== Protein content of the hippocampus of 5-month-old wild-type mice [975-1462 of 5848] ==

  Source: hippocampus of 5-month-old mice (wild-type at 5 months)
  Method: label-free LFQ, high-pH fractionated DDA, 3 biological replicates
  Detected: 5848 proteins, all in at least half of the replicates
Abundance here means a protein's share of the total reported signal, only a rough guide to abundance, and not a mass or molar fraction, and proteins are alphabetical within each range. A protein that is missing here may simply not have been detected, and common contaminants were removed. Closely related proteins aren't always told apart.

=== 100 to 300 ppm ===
  Abhd12
  Acadvl
  Acot13
  Ahcyl2
  Ak4
  Alad
  Ap3m2
  Ass1
  Atp1b3
  Atp6ap1
  Blmh
  C2cd2l
  Calb2
  Capn2
  Cd9
  Cdh2
  Clu
  Cops3
  Csnk2a2
  Dbnl
  Ddt
  Ddx1
  Dgkb
  Dpp10
  Dync1li2
  Eea1
  Eps15l1
  Ermn
  Farsa
  Fbxo2
  Fkbp4
  Gabbr1
  Gabra1
  Gmps
  Gng3
  Gpc1
  Gpr158
  Gps1
  Grm5
  Hacd3
  Hnrnph2
  Hsd17b12
  Hspa1a
  Inpp4a
  Ivd
  Kif1a
  Klc1
  Lin7a
  Lin7c
  Lingo1
  Lmnb1
  Maoa
  Mgll
  Mink1
  Mpst
  Mtor
  Myo1d
  Ndrg4
  Nebl
  Nptx1
  Nrxn1
  Nrxn3
  Nsfl1c
  Nudc
  Nudt3
  Pck2
  Pde10a
  Pdia4
  Pgd
  Ppme1
  Prep
  Prkcsh
  Prxl2a
  Psma3
  Psmb3
  Psmb6
  Psmc3
  Psmc6
  Psmd6
  Rab18
  Rab39b
  Rabggta
  Rap1gap
  Relch
  Rpl23
  Rpl30
  Rpl8
  Rps14
  Rps6
  Sacm1l
  Scai
  Septin4
  Set
  Src
  Srgap3
  Tpt1
  Ttc7b
  Ube2d3
  Ube2l3
  Ube2m
  Ubr4
  Usp14
  Vat1
  Vps13c
  Wdr37
  Xpo1
  Ykt6

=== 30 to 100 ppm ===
  Abcb8
  Abce1
  Acaa1a/Acaa1b
  Acad9
  Aco1
  Acot1
  Acot9/Acot10
  Acsf2
  Acsl1
  Actbl2
  Actc1
  Acyp1
  Adam23
  Adap1
  Adcy9
  Adsl
  Agap3
  Agl
  Ak3
  Ak5
  Akr1b10
  Aldh1b1
  Aldh9a1
  Ampd2
  Anxa11
  Ap1g1
  Ap1m1
  Arcn1
  Arf6
  Arfgap1
  Arfip2
  Arhgap44
  Arhgef7
  Arpc5l
  Atad3a
  Atcay
  Atg7
  Atp5mj
  Atxn10
  Bag6
  Bcat1
  Brk1
  Brsk1
  Cacna1e
  Cacna2d3
  Cacybp
  Camk4
  Cbr3
  Cd47
  Cd82
  Cdc42bpb
  Celf2
  Cfl2
  Chl1
  Chmp4b
  Chordc1
  Ckap4
  Clasp1
  Clic4
  Cnnm4
  Cntnap2
  Copb1
  Copb2
  Cops5
  Cops6
  Cops7a
  Coq9
  Cox7a2
  Cox7a2l
  Crip2
  Csde1
  Cttnbp2
  Cul1
  Cul2
  Cul4b
  Cul5
  Cyb5r1
  Cyp46a1
  Cyria
  Dclk2
  Dctn3
  Dctn4
  Ddx6
  Dgkg
  Dhrs1
  Dhx15
  Dip2b
  Dlgap1
  Dlgap3
  Dnaja1
  Dnajc11
  Dnpep
  Dock4
  Dpp3
  Dtna
  Dusp3
  Dync1i1
  Dynlrb1
  Eci1
  Eef1b
  Eef1d
  Efr3b
  Ehd1
  Eif2s1
  Eif2s3x
  Eif3b
  Eif3c
  Eif3l
  Eif4b
  Elavl1
  Elob
  Endod1
  Enpp6
  Ensa
  Epdr1
  Epm2aip1
  Erlin2
  Exog
  Ezr
  F5
  Faah
  Fabp3
  Fahd2a
  FAM120A
  Fam131b
  Fam162a
  Farp1
  Flna
  Fn3krp
  Fxyd6
  G6pdx
  Gars1
  Gart
  Get3
  Glg1
  Glrx3
  Gltp
  Gm20425
  Gnl1
  Gpam
  Gria3
  Grin2a
  Grm2
  Gsk3a
  Gsn
  Gspt1
  Gsto1
  Gucy1b1
  Hars1
  Hdgf
  Hdhd2
  Hdlbp
  Hexb
  Hgs
  Hibadh
  Hibch
  Hip1r
  Hmox2
  Hnrnpa0
  Hnrnpab
  Hnrnpf
  Hnrnpr
  Hp1bp3
  Hpcal1
  Hsd17b4
  Hspg2
  Iars1
  Ilf2
  Ilf3
  Inpp1
  Iqgap2
  Itpa
  Kalrn
  Kars1
  Kcna1
  Kcnip3
  Kcnma1
  Kgd4
  Khdrbs3
  Khsrp
  Kiaa0513
  Ktn1
  Lamb2
  Lars1
  Lgalsl
  Lnpk
  Lrch4
  Lxn
  Ly6h
  Lypla2
  Mars1
  Mccc1
  Mccc2
  Me2
  Mff
  Mfn2
  Mgst3
  Mical3
  Micos13
  Mtarc2
  Mtch1
  Mtnd4
  Mtnd5
  Mtx2
  Myh14
  Myo6
  Naca
  Nap1l4
  Naxd
  Naxe
  Ndrg3
  Ndufa11
  Ndufa3
  Ndufb3
  Ndufb6
  Ndufs6
  Necab2
  Negr1
  Ngef
  Nlgn2
  Nlgn3
  Nmt1
  Nnt
  Nptxr
  Ntrk2
  Oat
  Olfm1
  Osbp
  Padi2
  Paics
  Parp3
  Pcyox1
  Pdcd6
  Pde1a
  Pdia6
  Pex5l
  Pgr
  Phactr1
  Picalm
  Pip4k2c
  Pitpnm1
  Pitpnm2
  Pkp4
  Plaa
  Pld3
  Plppr4
  Plxna1
  Por
  Ppfia2
  Ppm1a
  Ppp1cc
  Ppp1r9a
  Ppp4r3b
  Prdx4
  Prkaca
  Prkar1a
  Prmt1
  Prpf19
  Prpsap2
  Psip1
  Psma2
  Psmb2
  Psmb7
  Psmd12
  Psmd5
  Pspc1
  Psph
  Ptbp2
  Ptges3
  Ptpn11
  Ptpra
  Rab35
  Rab3b
  Rab3gap1
  Rab3gap2
  Rab6b
  Rad23b
  Ralgapb
  Ranbp1
  Rap1a
  Rap2b
  Rars1
  Rdx
  Rgs14
  Rida
  Rnh1
  Rnpep
  Rpl12
  Rpl13a
  Rpl17
  Rpl18a
  Rpl19
  Rpl22
  Rpl24
  Rpl27
  Rpl27a
  Rpl31
  Rpl35
  Rpl9
  Rplp1
  Rps12
  Rps13
  Rps15a
  Rps17
  Rps20
  Rps27
  Ruvbl1
  S100b
  Sccpdh
  Sdhc
  Sec14l2
  Sec23a
  Sema7a
  Serpinb6
  Sf3b1
  Sf3b3
  Shank2
  Sik3
  Sipa1l1
  Slc1a4
  Slc24a2
  Slc25a13
  Slc25a18
  Slc2a1
  Slc44a1
  Slc4a10
  Slk
  Smap1
  Snrnp200
  Snrpd3
  Snx1
  Snx12
  Snx2
  Srsf1
  Srsf3
  Ssb
  Stmn1
  Stoml2
  Strn
  Stum
  Stx12
  Sugt1
  Tars1
  Tbc1d24
  Tbcb
  Tceal5
  Tecpr1
  Tecr
  Timm13
  Timm29
  Timm44
  Timm50
  Tnks1bp1
  Tollip
  Tomm22
  Tpm1
  Tpm4
  Tprg1l
  Trap1
  Trim28
  Tubb6
  Twf1
  Txn
  Txnl1
  Txnrd1
  Ubxn6
  Uggt1
  Upf1
  Uqcrh
  Usp7
  V9GZG5 (Glutamine synthetase)
  Vamp1
  Vps29
  Vta1
  Wdr13
  Wdr47
  Wfs1
  Wipf3
  Xpnpep1
  Xpo7
  Zfp334